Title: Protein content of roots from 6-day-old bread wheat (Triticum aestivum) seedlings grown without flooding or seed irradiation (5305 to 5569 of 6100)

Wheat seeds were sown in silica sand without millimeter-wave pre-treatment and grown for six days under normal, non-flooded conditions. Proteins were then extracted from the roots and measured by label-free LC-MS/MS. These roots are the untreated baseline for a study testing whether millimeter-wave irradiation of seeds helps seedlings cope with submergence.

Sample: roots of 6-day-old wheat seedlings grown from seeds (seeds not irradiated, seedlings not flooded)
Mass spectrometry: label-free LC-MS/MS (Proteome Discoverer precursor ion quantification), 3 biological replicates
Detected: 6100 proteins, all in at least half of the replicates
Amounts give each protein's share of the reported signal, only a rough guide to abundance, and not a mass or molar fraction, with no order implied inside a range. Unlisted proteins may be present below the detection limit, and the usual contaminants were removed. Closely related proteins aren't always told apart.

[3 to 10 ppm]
A0A3B5ZX38 (Rab-GAP TBC domain-containing protein); A0A3B6AXQ5 (DNA (cytosine-5)-methyltransferase); A0A3B6B9P7 (RanBD1 domain-containing protein); A0A3B6GMS8 (PH domain-containing protein); A0A3B6IMU7 (UBC core domain-containing protein); A0A3B6JG56 (Cysteine desulfurase); A0A3B6RQH9 (F-box associated domain-containing protein); A0A3B6SMV6 (Uncharacterized protein); LOC123038620 (4-hydroxy-tetrahydrodipicolinate reductase); LOC123043781 (Xylose isomerase); LOC123044214 (COP1-interacting protein 7); LOC123046004 (Vacuolar ATPase assembly protein VMA22); LOC123054919 (DLH domain-containing protein); LOC123060469 (IAA-alanine resistance protein 1).
LOC123061741 (Mitochondrial processing peptidase beta subunit); LOC123061987 (Glycosyltransferase); LOC123075968 (Pectin acetylesterase); LOC123080297 (Uncharacterized protein); LOC123080796 (Eukaryotic translation initiation factor 3 subunit M); LOC123080845 (glutathione transferase); LOC123085360 (VPS9 domain-containing protein); LOC123091887 (Beta-ketoacyl-[acyl-carrier-protein] synthase I); LOC123092173 (F-actin-capping protein subunit beta); LOC123093424 (NAD(P)-bd_dom domain-containing protein); LOC123095912 (3,4-dihydroxy-2-butanone kinase); LOC123097585 (Guanine nucleotide exchange factor SPIKE 1); LOC123098046 (V-type proton ATPase subunit a); LOC123098775 (Condensin complex subunit 1 C-terminal domain-containing protein).
LOC123101933 (Plasma membrane ATPase); LOC123103569 (WD_REPEATS_REGION domain-containing protein); LOC123104216 (J domain-containing protein); LOC123106196 (Remorin C-terminal domain-containing protein); LOC123111571 (DUF1296 domain-containing protein); LOC123113282 (Protein SPIRRIG); LOC123120078 (Protein-serine/threonine phosphatase); LOC123122480 (Secretory protein); LOC123128901 (ABC transporter domain-containing protein); LOC123132412 (Sulfurtransferase); LOC123137028 (RRM domain-containing protein); LOC123144146 (Glyceraldehyde-3-phosphate dehydrogenase); LOC123147844 (Protein kinase domain-containing protein); LOC123148473 (TBCC domain-containing protein 1).
LOC123148792 (C2H2-type domain-containing protein); LOC123157181 (Uncharacterized protein); LOC123159825 (DNA/pantothenate metabolism flavoprotein C-terminal domain-containing protein); LOC123164948 (Peptidase_S9 domain-containing protein); LOC123171280 (Patatin); LOC123180232 (Isovaleryl-CoA dehydrogenase, mitochondrial); LOC123187537 (THUMP domain-containing protein); LOC123188319 (Mitochondrial pyruvate carrier); LOC123191071 (Bystin); TRAES_3BF078000030CFD_c1 (Sep15_SelM domain-containing protein); Wcor719 (Actin depolymerizing factor).

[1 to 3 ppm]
A0A140CQF9 (SNARE protein); A0A341YEF9 (Histone H2B); A0A3B5XT22 (Bowman-Birk serine protease inhibitors family domain-containing protein); A0A3B5Y042 (Vps54_N domain-containing protein); A0A3B5YUS7 (Pyridoxal phosphate homeostasis protein); A0A3B5Z0X4 (Peptidase C14 caspase domain-containing protein); A0A3B6AR76 (Sulfate adenylyltransferase); A0A3B6C0B5 (Sulfate adenylyltransferase); A0A3B6C1T9 (t-SNARE coiled-coil homology domain-containing protein); A0A3B6CIV0 (Uncharacterized protein); A0A3B6ENH7 (Ras-related protein Rab11C); A0A3B6FNC4 (Chitinase); A0A3B6GZJ9 (PKS_ER domain-containing protein); A0A3B6H7J2 (Uncharacterized protein); A0A3B6I134 (Protein HIRA); A0A3B6IRA5 (E1 ubiquitin-activating enzyme); A0A3B6IRY1 (Non-specific serine/threonine protein kinase); A0A3B6IVJ1 (Peptidase A1 domain-containing protein); A0A3B6JEK2 (Protein kinase domain-containing protein); A0A3B6JG50 (Phytochrome).
A0A3B6KTR7 (ATP phosphoribosyltransferase); A0A3B6LHJ8 (Importin N-terminal domain-containing protein); A0A3B6LMH0 (Exocyst subunit Exo70 family protein); A0A3B6MU62 (DOMON domain-containing protein); A0A3B6NJK3 (Histone H2A); A0A3B6PG82 (AAI domain-containing protein); A0A3B6QBV7 (MalT-like TPR region domain-containing protein); A0A3B6QCZ0 (P-type Cu(+) transporter); A0A3B6QK61 (Small ribosomal subunit protein uS15c); A0A3B6SN06 (phosphoenolpyruvate carboxylase); A0A3B6SQ87 (Cdc23 domain-containing protein); A0A3B6TL70 (Protein odr-4 homolog); A0A3B6TSS3 (WD_REPEATS_REGION domain-containing protein); A0A3B6UBT8 (Uncharacterized protein); AGP-L (Glucose-1-phosphate adenylyltransferase large subunit, chloroplastic/amyloplastic); ATG5b (Autophagy protein 5); CAMPLR22A2D_LOCUS1417 (Genome assembly, chromosome: II); CAMPLR22A2D_LOCUS5863 (Genome assembly, chromosome: II); cdc2TaB (p34cdc2); COQ3 (Ubiquinone biosynthesis O-methyltransferase, mitochondrial).
G5CEW6 (Eukaryotic translation initiation factor 4G); LOC100037576 (Fasciclin-like protein FLA14); LOC100136993 (Starch synthase IIb); LOC100415869 (Peroxiredoxin); LOC123042088 (Germin-like protein); LOC123043501 (L-ascorbate peroxidase); LOC123043844 (Ubiquitin carboxyl-terminal hydrolase); LOC123044909 (Uncharacterized protein); LOC123045217 (tRNA (adenine(58)-N(1))-methyltransferase); LOC123045763 (Eukaryotic translation initiation factor 4B1); LOC123046102 (Phenylalanine ammonia-lyase); LOC123046377 (DUF4704 domain-containing protein); LOC123046587 (Phospholipid scramblase); LOC123046895 (RING-type E3 ubiquitin transferase); LOC123047286 (Abhydrolase_2 domain-containing protein); LOC123051600 (Usp domain-containing protein); LOC123054223 (Uncharacterized protein); LOC123054627 (Peroxidase); LOC123054763 (C3H1-type domain-containing protein); LOC123054833 (Uncharacterized protein).
LOC123055392 (LisH domain-containing protein); LOC123059277 (Peptidase A1 domain-containing protein); LOC123060027 (Uncharacterized protein); LOC123060305 (Saposin B-type domain-containing protein); LOC123060685 (DJ-1/PfpI domain-containing protein); LOC123061790 (Uncharacterized protein); LOC123062098 (Calcyclin-binding protein); LOC123062363 (LRRNT_2 domain-containing protein); LOC123068594 (Chromatin-remodeling complex ATPase); LOC123069137 (CTP synthase); LOC123070254 (NAB domain-containing protein); LOC123075012 (Glyco_hydro_18 domain-containing protein); LOC123076730 (Uncharacterized protein); LOC123077720 (Uncharacterized protein); LOC123079658 (C3H1-type domain-containing protein); LOC123080445 (Glutathione transferase); LOC123081069 (Protein kinase domain-containing protein); LOC123085071 (Uncharacterized protein); LOC123085129 (DUF7705 domain-containing protein); LOC123085186 (Glycosyltransferase).
LOC123085776 (ABC transporter domain-containing protein); LOC123085777 (Protein kinase domain-containing protein); LOC123085945 (Intron-binding protein aquarius); LOC123086007 (Chromatin-remodeling ATPase INO80); LOC123086828 (Ribosomal_TL5_C domain-containing protein); LOC123088072 (PALP domain-containing protein); LOC123092050 (MIF4G domain-containing protein); LOC123092411 (Protein kinase domain-containing protein); LOC123093568 (FAS1 domain-containing protein); LOC123094368 (ZF-HD dimerization-type domain-containing protein); LOC123095731 (Inositol hexakisphosphate and diphosphoinositol-pentakisphosphate kinase); LOC123096413 (Exocyst subunit Exo70 family protein); LOC123097412 (Xpo1 domain-containing protein); LOC123098036 (Phosphomevalonate kinase); LOC123098099 (Senescence domain-containing protein); LOC123098529 (Homeobox domain-containing protein); LOC123098710 (Peptidase A1 domain-containing protein); LOC123098792 (Tubulin-folding cofactor C); LOC123100805 (Uncharacterized protein); LOC123103399 (PABS domain-containing protein).
LOC123104947 (Lipoxygenase); LOC123104961 (Pep3_Vps18 domain-containing protein); LOC123105201 (GRAS domain-containing protein); LOC123105710 (Ras-related protein Rab11C); LOC123106615 (Abhydrolase_3 domain-containing protein); LOC123106844 (Phosphoglycerate mutase gpmB); LOC123107096 (IU_nuc_hydro domain-containing protein); LOC123108467 (Cytochrome P450 73A33); LOC123110481 (Mannan endo-1,4-beta-mannosidase); LOC123110805 (Uncharacterized protein); LOC123110908 (Protein RETICULATA-RELATED 1, chloroplastic); LOC123112913 (non-specific serine/threonine protein kinase); LOC123114167 (DNA-directed RNA polymerase subunit); LOC123114181 (M20_dimer domain-containing protein); LOC123114316 (Component of oligomeric Golgi complex 2); LOC123117577 (Uncharacterized protein); LOC123117847 (non-specific serine/threonine protein kinase); LOC123119629 (Pyrophosphate--fructose 6-phosphate 1-phosphotransferase subunit alpha); LOC123119956 (C3H1-type domain-containing protein); LOC123120590 (Hydrolase_4 domain-containing protein).
LOC123121288 (ABC transporter domain-containing protein); LOC123122825 (Uncharacterized protein); LOC123123127 (aldehyde oxidase); LOC123127184 (Protein kinase domain-containing protein); LOC123127281 (Protein kinase domain-containing protein); LOC123127387 (K Homology domain-containing protein); LOC123132610 (DNA damage-inducible protein 1); LOC123135433 (Protein transport protein sec16); LOC123135548 (Suppressor of forked domain-containing protein); LOC123135775 (Glycosyltransferase); LOC123136208 (Protein arginine N-methyltransferase); LOC123137301 (SWI/SNF-like complex subunit BAF250 C-terminal domain-containing protein); LOC123137482 (Polyribonucleotide nucleotidyltransferase); LOC123137548 (zinc_ribbon_10 domain-containing protein); LOC123139144 (Non-specific serine/threonine protein kinase); LOC123139192 (Neurochondrin); LOC123140024 (RmlD_sub_bind domain-containing protein); LOC123140788 (High-affinity nitrate transporter); LOC123143060 (RNA helicase); LOC123144474 (Serine/threonine-protein phosphatase 2A 55 kDa regulatory subunit B).
LOC123144893 (MIF4G domain-containing protein); LOC123145123 (non-specific serine/threonine protein kinase); LOC123145265 (PDZ domain-containing protein); LOC123146288 (Electron transfer flavoprotein subunit beta); LOC123146947 (Uncharacterized protein); LOC123147291 (Myb-like domain-containing protein); LOC123147458 (GlcNAc kinase); LOC123147667 (Phosphatidylinositol-specific phospholipase C X domain-containing protein); LOC123147847 (DEP domain-containing protein); LOC123148422 (RRM domain-containing protein); LOC123149049 (L-ascorbate oxidase homolog); LOC123149113 (SF4 helicase domain-containing protein); LOC123149863 (UBA domain-containing protein); LOC123150546 (VHS domain-containing protein); LOC123150888 (Exocyst subunit Exo70 family protein); LOC123151562 (Glycosyltransferase 61 catalytic domain-containing protein); LOC123156339 (Stress up-regulated Nod 19); LOC123156833 (Uncharacterized protein); LOC123156888 (Carboxypeptidase); LOC123157361 (DJ-1/PfpI domain-containing protein).
LOC123159436 (Flavoprotein domain-containing protein); LOC123159543 (Prolyl-tRNA synthetase); LOC123160952 (PKS_ER domain-containing protein); LOC123161383 (MI domain-containing protein); LOC123161955 (Glycosyltransferase); LOC123164316 (RRM domain-containing protein); LOC123164793 (Peptidase A1 domain-containing protein); LOC123164922 (UBR-type domain-containing protein); LOC123165030 (GHMP kinase N-terminal domain-containing protein); LOC123165763 (Peptidyl-prolyl cis-trans isomerase); LOC123166299 (Protein kinase domain-containing protein); LOC123166586 (Peroxidase); LOC123166803 (Fe2OG dioxygenase domain-containing protein); LOC123167200 (BRISC and BRCA1-A complex member 1); LOC123167264 (Signal recognition particle receptor subunit beta); LOC123167714 (Uncharacterized protein); LOC123168872 (Peptidyl-prolyl cis-trans isomerase); LOC123169668 (Cation chloride cotransporter); LOC123169971 (CBM20 domain-containing protein); LOC123177322 (Fe2OG dioxygenase domain-containing protein).
LOC123181208 (Cytochrome b5 heme-binding domain-containing protein); LOC123181474 (Inositol-tetrakisphosphate 1-kinase); LOC123181828 (RRM domain-containing protein); LOC123182237 (Aldo_ket_red domain-containing protein); LOC123183071 (3-deoxy-manno-octulosonate cytidylyltransferase); LOC123187006 (Glycosyltransferase N-terminal domain-containing protein); LOC123188194 (Protein TIME FOR COFFEE); LOC123189682 (Uncharacterized protein); LOC123189696 (Isocitrate lyase); LOC123189882 (Hexosyltransferase); LOC123190233 (PHD-type domain-containing protein); LOC123190608 (Uncharacterized protein); LOC123190733 (Uncharacterized protein); LOC542887 (Thaumatin-like protein); LOC542894 (Bifunctional inhibitor/plant lipid transfer protein/seed storage helical domain-containing protein); LOC543463 (14-3-3 protein); LOC606310 (H15 domain-containing protein); LSM1 (U6 snRNA-associated Sm-like protein LSm1); ps93 (Pollen allergen homolog); TaALAD1b (Delta-aminolevulinic acid dehydratase).
TAA_ctg0464b.00020.1 (Histone H3); TRAES_3BF001100070CFD_c1 (Aspartate kinase); TRAES_3BF001300010CFD_c1 (tRNA-binding domain-containing protein); TRAES_3BF028500040CFD_c1 (Pyruvate kinase); TRAES_3BF033900080CFD_c1 (Aspergillus nuclease S(1)); TRAES_3BF033900110CFD_c1 (Uncharacterized protein); TRAES_3BF075400020CFD_c1 (Protein farnesyltransferase subunit beta); TRAES_3BF097300050CFD_c1 (J domain-containing protein); TRAES_3BF100600080CFD_c1 (Leucyl-tRNA synthetase); TRAES_3BF111600200CFD_c1 (Uncharacterized protein); TRAES_3BF279600020CFD_c1 (RRM domain-containing protein); WSZ2a (Serpin-Z2A).